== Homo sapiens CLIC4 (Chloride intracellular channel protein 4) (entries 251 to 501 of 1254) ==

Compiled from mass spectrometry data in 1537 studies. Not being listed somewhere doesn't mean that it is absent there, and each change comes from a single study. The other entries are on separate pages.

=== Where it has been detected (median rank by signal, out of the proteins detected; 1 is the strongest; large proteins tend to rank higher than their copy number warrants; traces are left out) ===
- PNT1A cells [rank 570 of 5300 (1 study)]
- Hs 766T cells [rank 380 of 2400 (2 studies, 330 to 430)]
- RPMI-8226 cells [rank 610 of 6200 (2 studies, 590 to 640)]
- THP-1 macrophages [rank 540 of 4800 (11 studies, middle half 450 to 690)]
- SK-HEP-1 cells [rank 470 of 3600 (1 study)]
- WM-266-4 cells [rank 390 of 2500 (1 study)]
- RMG-1 cells [rank 400 of 2500 (1 study)]
- keratinocytes [rank 500 of 4000 (5 studies, 370 to 870)]
- patient-derived glioblastoma cells [rank 500 of 4100 (1 study)]
- white matter [rank 350 of 2000 (6 studies, 240 to 820)]
- lung alveoli [rank 320 of 1700 (1 study)]
- pericytes (Homo sapiens with Human immunodeficiency virus 1 with Severe acute respiratory syndrome coronavirus 2) [rank 640 of 6500 (1 study)]
- HGEK-16 gingival keratinocytes (Homo sapiens with Aggregatibacter aphrophilus) [rank 460 of 3300 (1 study)]
- pericytes (Homo sapiens with Severe acute respiratory syndrome coronavirus 2) [rank 640 of 6500 (1 study)]
- SK-OV-3 cells [rank 500 of 3900 (5 studies, 300 to 660)]
- SK-MEL-28 cells [rank 670 of 7000 (2 studies, 460 to 870)]
- myospheres [rank 400 of 2500 (1 study)]
- pluripotent stem cells [rank 600 of 5600 (1 study)]
- HMy2.C1R cells [rank 710 of 7700 (1 study)]
- RC-K8 cells [rank 720 of 7800 (1 study)]
- neuroblastoma cells [rank 320 of 1600 (3 studies, 130 to 410)]
- 2102Ep cells [rank 460 of 3200 (1 study)]
- glioma stem cells [rank 690 of 7000 (3 studies, 350 to 1200)]
- carotid atherosclerotic plaque [rank 450 of 3000 (2 studies, 190 to 710)]
- QBI-293 cells [rank 680 of 7000 (1 study)]
- JJN-3 cells [rank 760 of 8400 (1 study)]
- TIG-3 cells [rank 670 of 6700 (1 study)]
- visceral adipose tissue [rank 390 of 2300 (3 studies, 320 to 700)]
- limbal epithelial stem cells [rank 530 of 4100 (1 study)]
- lung tumor [rank 570 of 4700 (5 studies, 350 to 770)]
- differentiated neural progenitor cells [rank 640 of 5900 (1 study)]
- LS180 cells [rank 870 of 11000 (1 study)]
- hepatic progenitor cells [rank 490 of 3400 (1 study)]
- WaGa cells (Homo sapiens with Merkel cell polyomavirus) [rank 540 of 4200 (1 study)]
- LN-18 cells [rank 400 of 2300 (1 study)]
- SEM cells [rank 760 of 8100 (1 study)]
- UPMM2 cells [rank 460 of 3000 (1 study)]
- A2780 cells [rank 720 of 7300 (3 studies, 530 to 1800)]
- ovarian tumor [rank 730 of 7300 (3 studies, 570 to 1500)]
- NCI-H1975 cells [rank 630 of 5500 (2 studies, 280 to 980)]
- MDA-MB-231 cells [rank 550 of 4200 (39 studies, middle half 360 to 820)]
- SK-MEL-2 cells [rank 690 of 6600 (1 study)]
- NCI-H660 cells [rank 830 of 9500 (1 study)]
- 3D bone model [rank 500 of 3300 (1 study)]
- heart left ventricle [rank 480 of 3100 (5 studies, 430 to 690)]
- HAP1 cells [rank 720 of 7100 (11 studies, middle half 580 to 910)]
- UM-UC-3 cells [rank 560 of 4100 (2 studies, 390 to 730)]
- HGEK-16 gingival keratinocytes (Homo sapiens with Aggregatibacter aphrophilus with Aggregatibacter actinomycetemcomitans) [rank 500 of 3300 (1 study)]
- SK-MEL-239 cells [rank 600 of 4700 (1 study)]
- COR-L24 cells [rank 800 of 8500 (1 study)]
- umbilical artery [rank 200 of 500 (1 study)]
- BeWo b30 cells [rank 550 of 4000 (1 study)]
- HK-2 cells [rank 600 of 4600 (2 studies, 400 to 790)]
- carotid artery [rank 310 of 1300 (2 studies, 220 to 410)]
- KMS-34 cells [rank 600 of 4700 (1 study)]
- EA.hy926 cells [rank 780 of 7900 (2 studies, 750 to 820)]
- glomerulus [rank 360 of 1600 (6 studies, 260 to 550)]
- cultured cancer cells [rank 810 of 8300 (1 study)]
- glioblastoma [rank 520 of 3400 (8 studies, middle half 400 to 550)]
- T-ALL cells [rank 770 of 7500 (1 study)]
- HFFF2 cells (Homo sapiens with Human betaherpesvirus 5) [rank 740 of 6800 (1 study)]
- H1688 cells [rank 420 of 2200 (1 study)]
- SK-N-BE(2) cells [rank 730 of 6600 (2 studies, 700 to 760)]
- THP-1 cells (Homo sapiens with Mycobacterium marinum) [rank 500 of 3100 (1 study)]
- BT-549 cells [rank 690 of 5900 (4 studies, 180 to 1200)]
- pancreatic tumor stroma [rank 400 of 1900 (1 study)]
- LN-229 cells [rank 490 of 2900 (1 study)]
- luminal progenitor cells [rank 700 of 5800 (1 study)]
- medulloblastoma [rank 800 of 7700 (2 studies, 570 to 1000)]
- tumor interstitial fluid [rank 340 of 1400 (2 studies, 200 to 480)]
- SCaBER cells [rank 670 of 5400 (1 study)]
- meningioma [rank 370 of 1600 (2 studies, 350 to 390)]
- GP2d cells [rank 720 of 6200 (1 study)]
- H1299 cells [rank 790 of 7300 (3 studies, 280 to 1500)]
- NCI-H838 cells [rank 520 of 3100 (1 study)]
- paraganglioma [rank 540 of 3500 (1 study)]
- C-28/I2 cells [rank 580 of 3800 (1 study)]
- neurons [rank 710 of 5800 (1 study)]
- interventricular septum [rank 690 of 5400 (1 study)]
- iris [rank 490 of 2800 (1 study)]
- SH-SY5Y cells [rank 790 of 7100 (16 studies, middle half 560 to 1200)]
- HGEK-16 gingival keratinocytes [rank 520 of 3100 (1 study)]
- bile [rank 430 of 2000 (2 studies, 380 to 480)]
- OVCAR-3 cells [rank 820 of 7300 (3 studies, 480 to 4000)]
- SUIT-2.028 cells [rank 400 of 1700 (1 study)]
- N/TERT keratinocytes [rank 660 of 4700 (1 study)]
- hepatocyte-like cells [rank 550 of 3300 (1 study)]
- arterial media [rank 250 of 670 (1 study)]
- mature scar [rank 360 of 1400 (1 study)]
- 92-1 cells [rank 520 of 2900 (1 study)]
- BEAS-2B cells [rank 490 of 2500 (3 studies, 380 to 770)]
- C3A cells [rank 570 of 3400 (1 study)]
- RS4;11 cells [rank 750 of 5800 (1 study)]
- Huh7 xenograft tumor (Homo sapiens with Mus musculus) [rank 650 of 4400 (1 study)]
- lung [rank 540 of 3100 (11 studies, middle half 410 to 700)]
- ES-2 cells [rank 690 of 4800 (1 study)]
- astrocytes (Homo sapiens with Severe acute respiratory syndrome coronavirus 2) [rank 740 of 5600 (1 study)]
- HCC38 cells [rank 310 of 960 (1 study)]
- epidermal keratinocytes [rank 360 of 1300 (1 study)]
- vestibular schwannoma [rank 230 of 530 (1 study)]
- embryonic stem cells [rank 840 of 7100 (6 studies, 260 to 1500)]
- MM.1S cells [rank 750 of 5600 (8 studies, middle half 650 to 930)]
- melanoma [rank 860 of 7300 (3 studies, 400 to 1300)]
- gingival fibroblasts (Homo sapiens with Human alphaherpesvirus 1) [rank 730 of 5200 (1 study)]
- adrenal medulla [rank 500 of 2400 (1 study)]
- diffuse intrinsic pontine glioma cells [rank 620 of 3800 (1 study)]
- SD-1 cells [rank 770 of 5700 (1 study)]
- MKN cells [rank 480 of 2200 (1 study)]
- articular cartilage [rank 630 of 3800 (2 studies, 430 to 830)]
- THP-1 macrophages (Homo sapiens with Vaccinia virus) [rank 860 of 7200 (1 study)]
- Capan-2 cells [rank 500 of 2400 (3 studies, 480 to 700)]
- skin organoid epidermis [rank 860 of 7100 (1 study)]
- SK-N-BE(2) cells (Homo sapiens with Human alphaherpesvirus 3) [rank 760 of 5600 (1 study)]
- RD cells [rank 900 of 7700 (2 studies, 530 to 1300)]
- MCF10A cells [rank 600 of 3400 (11 studies, middle half 400 to 780)]
- monocyte-derived macrophages [rank 640 of 3900 (10 studies, middle half 500 to 1200)]
- olfactory bulb [rank 570 of 3000 (2 studies, 480 to 650)]
- dorsolateral prefrontal cortex [rank 550 of 2800 (1 study)]
- HLE-B3 cells [rank 700 of 4600 (1 study)]
- Ramos cells [rank 690 of 4500 (5 studies, 360 to 1100)]
- ovarian clear cell carcinoma cells [rank 810 of 6100 (1 study)]
- A431/CCKBR cells [rank 620 of 3500 (1 study)]
- BT40 cells [rank 710 of 4600 (1 study)]
- iPSC-derived neurons [rank 850 of 6800 (6 studies, 420 to 2200)]
- PSN1 cells [rank 980 of 8900 (1 study)]
- high-grade glioma [rank 610 of 3500 (2 studies, 460 to 760)]
- LOUCY cells [rank 630 of 3600 (1 study)]
- pancreatic duct-like organoids [rank 760 of 5200 (2 studies, 640 to 880)]
- MV4-11 cells [rank 850 of 6300 (6 studies, 410 to 1500)]
- monocyte-derived dendritic cells [rank 490 of 2100 (1 study)]
- bronchial epithelial cells [rank 720 of 4600 (2 studies, 270 to 1200)]
- THP-1 cells (Homo sapiens with Semliki Forest virus) [rank 750 of 4900 (1 study)]
- mesangial cells [rank 900 of 6800 (1 study)]
- EOL-1 cells [rank 830 of 5900 (1 study)]
- HEK293T cells (Homo sapiens with Severe acute respiratory syndrome coronavirus 2) [rank 780 of 5200 (1 study)]
- kidney perfusate [rank 190 of 310 (1 study)]
- substantia nigra [rank 760 of 4800 (3 studies, 530 to 790)]
- medulla oblongata [rank 590 of 2900 (1 study)]
- semen [rank 460 of 1800 (1 study)]
- brainstem [rank 690 of 4000 (1 study)]
- HFF cells infected with parasites (Toxoplasma gondii with Homo sapiens) [rank 690 of 4000 (1 study)]
- A-498 cells [rank 800 of 5300 (2 studies, 500 to 1100)]
- oocytes [rank 480 of 1900 (1 study)]
- osteosarcoma cells [rank 920 of 7100 (1 study)]
- HK-2 cells (Homo sapiens with Severe acute respiratory syndrome coronavirus 2) [rank 730 of 4300 (1 study)]
- neuroepithelial stem cells [rank 630 of 3200 (1 study)]
- BE(2)-C cells [rank 820 of 5400 (2 studies, 360 to 1300)]
- MelJuSo cells [rank 790 of 5000 (2 studies, 390 to 1200)]
- placenta [rank 450 of 1600 (3 studies, 190 to 570)]
- pericytes [rank 900 of 6500 (1 study)]
- low-grade serous ovarian carcinoma cell lines [rank 830 of 5500 (1 study)]
- IGROV1 cells [rank 810 of 5200 (1 study)]
- astrocytes (Homo sapiens with Human immunodeficiency virus 1 with Severe acute respiratory syndrome coronavirus 2) [rank 840 of 5600 (1 study)]
- epidermis of skin equivalent [rank 690 of 3700 (1 study)]
- occipital artery [rank 740 of 4200 (1 study)]
- iPSC-derived neuronal cells [rank 1000 of 7600 (1 study)]
- Huh7 cells (Homo sapiens with SARS coronavirus) [rank 930 of 6500 (1 study)]
- medulloblastoma tumor [rank 1100 of 8300 (1 study)]
- hippocampus [rank 750 of 4100 (4 studies, 640 to 1500)]
- CFPAC-1 cells [rank 540 of 2200 (2 studies, 500 to 580)]
- MCF7-TR cells [rank 650 of 3100 (1 study)]
- organotypic epidermis [rank 950 of 6700 (1 study)]
- KM12SM cells [rank 950 of 6700 (1 study)]
- iPSC-derived podocytes [rank 680 of 3400 (1 study)]
- leukemic stem/progenitor cells [rank 1000 of 7800 (1 study)]
- HEK293 cells [rank 890 of 5700 (50 studies, middle half 700 to 1100)]
- gastric cancer cell lines [rank 1000 of 7500 (1 study)]
- sural nerve [rank 360 of 920 (1 study)]
- OCI cells [rank 630 of 2900 (1 study)]
- HepAD38 cells [rank 790 of 4400 (1 study)]
- placental villi [rank 680 of 3200 (1 study)]
- BT-474 cells [rank 920 of 5800 (4 studies, 390 to 1300)]
- OPM-2 cells [rank 1100 of 8100 (1 study)]
- temporal artery [rank 780 of 4200 (1 study)]
- amygdala [rank 500 of 1700 (1 study)]
- H4 neuroglioma cells [rank 720 of 3500 (1 study)]
- NB1 cells [rank 1100 of 8300 (2 studies, 610 to 1600)]
- enteroids [rank 970 of 6300 (1 study)]
- OVSAHO cells [rank 860 of 5000 (1 study)]
- AGS cells [rank 890 of 5300 (3 studies, 800 to 1500)]
- DLD-1 cells [rank 760 of 3800 (9 studies, middle half 540 to 940)]
- iPSC-derived neural cells [rank 1100 of 8300 (1 study)]
- iPSC-derived macrophages [rank 830 of 4500 (4 studies, 730 to 1000)]
- seminal vesicle [rank 530 of 1800 (1 study)]
- iPSC-derived midbrain progenitor cells [rank 1000 of 6700 (1 study)]
- THP-1 cells [rank 830 of 4400 (17 studies, middle half 740 to 1300)]
- mobilized peripheral blood CD34+ cells [rank 1100 of 8300 (1 study)]
- iPSC-derived midbrain dopaminergic neurons [rank 1000 of 6800 (2 studies, 560 to 1500)]
- iPSC-derived neural stem cells (Homo sapiens with Dengue virus) [rank 480 of 1500 (1 study)]
- Ishikawa cells [rank 920 of 5400 (2 studies, 630 to 1200)]
- HepG2 cells [rank 960 of 5800 (21 studies, middle half 520 to 1300)]
- prostate cancer organoids [rank 1100 of 7100 (1 study)]
- A549 cells (Homo sapiens with Influenza B virus) [rank 920 of 5300 (1 study)]
- CaOV3 cells [rank 890 of 5000 (1 study)]
- OCI-Ly1 cells [rank 1100 of 7900 (1 study)]
- myocardium [rank 670 of 2800 (1 study)]
- KARPAS-45 cells [rank 730 of 3400 (1 study)]
- SCC61 cells [rank 730 of 3300 (1 study)]
- placental villi (Homo sapiens with Zika virus) [rank 720 of 3200 (1 study)]
- HCC1937 cells [rank 810 of 4100 (1 study)]
- prostate [rank 640 of 2500 (3 studies, 410 to 1100)]
- olfactory mucosa [rank 740 of 3300 (1 study)]
- CD34+ hematopoietic stem/progenitor cells [rank 1100 of 7000 (1 study)]
- tumor pericytes [rank 960 of 5600 (1 study)]
- teratoma [rank 750 of 3400 (1 study)]
- LGG275 astrocytoma cells [rank 930 of 5300 (1 study)]
- cartilage [rank 320 of 620 (1 study)]
- H1944 cells [rank 660 of 2700 (1 study)]
- giant cell tumor of bone cells [rank 1100 of 7000 (1 study)]
- sonicate fluid [rank 560 of 1900 (2 studies, 370 to 750)]
- colon [rank 850 of 4300 (8 studies, middle half 650 to 1100)]
- HEL cells [rank 960 of 5500 (1 study)]
- DU145 cells [rank 1000 of 6200 (2 studies, 720 to 1300)]
- CuFi-5 cells [rank 790 of 3700 (1 study)]
- ReN-derived astrocytes [rank 630 of 2300 (1 study)]
- NALM-6 cells [rank 1200 of 8100 (1 study)]
- exocrine pancreas [rank 1000 of 5800 (2 studies, 860 to 1200)]
- cerebral organoids [rank 970 of 5400 (9 studies, middle half 850 to 1200)]
- seminal plasma [rank 370 of 780 (1 study)]
- colorectal tumor [rank 840 of 4000 (5 studies, 470 to 1500)]
- NIH:OVCAR-3 cells [rank 930 of 4900 (1 study)]
- synovial membrane [rank 1100 of 7000 (1 study)]
- colorectal cancer organoids [rank 1100 of 6200 (3 studies, 670 to 2800)]
- PC-3 and PC-3M cells [rank 680 of 2600 (1 study)]
- MIA PaCa-2 cells [rank 960 of 5200 (12 studies, middle half 770 to 1200)]
- HPDE cells [rank 670 of 2500 (1 study)]
- SU-DIPGXIII cells [rank 680 of 2600 (1 study)]
- OKF6/TERT1 cells [rank 860 of 4100 (1 study)]
- stem cell-derived islets [rank 920 of 4700 (1 study)]
- HEL92.1.7 cells [rank 1000 of 5800 (1 study)]
- lung adenocarcinoma cells [rank 1100 of 7100 (2 studies, 1100 to 1200)]
- iPSC-derived neural stem cells (Homo sapiens with Zika virus) [rank 520 of 1500 (1 study)]
- cardiac microtissue [rank 780 of 3300 (1 study)]
- MDA-MB-436 cells [rank 550 of 1600 (1 study)]
- HCT116 cells [rank 1000 of 5700 (29 studies, middle half 770 to 1800)]
- pancreatic stroma [rank 990 of 5300 (1 study)]
- EBC-1 cells [rank 960 of 5000 (2 studies, 610 to 1300)]
- colon cancer cells [rank 1100 of 6100 (1 study)]
- Jurkat cells [rank 1000 of 5600 (19 studies, middle half 920 to 1600)]
- VCaP cells [rank 1100 of 6300 (2 studies, 1000 to 1200)]
- naive B cells [rank 790 of 3300 (2 studies, 710 to 880)]
- intestinal epithelial cell monolayers [rank 1000 of 5500 (1 study)]
- thrombus [rank 580 of 1800 (2 studies)]
- uterosacral ligament [rank 410 of 870 (1 study)]
- JSQ-3 cells [rank 790 of 3300 (1 study)]
- embryo [rank 480 of 1200 (1 study)]
- granulosa cells [rank 880 of 4000 (4 studies, 720 to 1100)]
- LUHMES cells [rank 950 of 4700 (2 studies, 440 to 1500)]
- heart [rank 820 of 3500 (4 studies, 600 to 1200)]
- trigeminal ganglion [rank 660 of 2300 (1 study)]
- HCT-15 cells [rank 1100 of 5900 (2 studies, 860 to 1300)]